UBA3 NEDD8-activating enzyme E1 catalytic subunit in Felis catus [A0ABI7W578]

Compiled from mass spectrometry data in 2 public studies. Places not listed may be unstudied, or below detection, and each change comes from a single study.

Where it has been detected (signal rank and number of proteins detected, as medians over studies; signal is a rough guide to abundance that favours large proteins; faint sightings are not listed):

skeletal muscle [rank 1000 of 2100 (1 study)]
renal medulla [rank 1300 of 2400 (1 study)]
renal cortex [rank 1500 of 2600 (1 study)]